== Homo sapiens IGKV1-39 – Immunoglobulin kappa variable 1-39 [P01597] ==

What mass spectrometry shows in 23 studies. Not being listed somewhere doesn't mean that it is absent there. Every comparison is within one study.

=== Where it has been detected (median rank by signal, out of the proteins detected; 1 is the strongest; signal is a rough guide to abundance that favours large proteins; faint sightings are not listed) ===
* blood | rank 210 of 950 (1 study)
* bronchoalveolar lavage fluid | rank 420 of 3300 (2 studies, 330 to 500)
* tear fluid | rank 410 of 3000 (3 studies, 380 to 1600)
* blood plasma (Homo sapiens with Severe acute respiratory syndrome coronavirus 2) | rank 170 of 290 (1 study)
* saliva | rank 310 of 900 (3 studies, 110 to 480)
* aqueous humor | rank 420 of 780 (3 studies, 380 to 510)
* cerebrospinal fluid | rank 540 of 1200 (2 studies, 450 to 620)
* sonicate fluid | rank 840 of 2700 (1 study)
* mammary gland | rank 510 of 950 (1 study)
* sputum | rank 560 of 960 (1 study)
* urinary bladder | rank 2800 of 4600 (1 study)
* oral squamous cell carcinoma | rank 3200 of 4600 (1 study)
* ovarian tumor | rank 5100 of 7300 (1 study)

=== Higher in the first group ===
* urine of adult people; CKD stage 3 vs healthy controls: 2.8-fold (n=6)
* urine of adult people; CKD stage 5 vs healthy controls: 3.1-fold (n=6)
* tissue-engineered human veins; reconditioning with whole blood vs decellularized: 13-fold (n=15)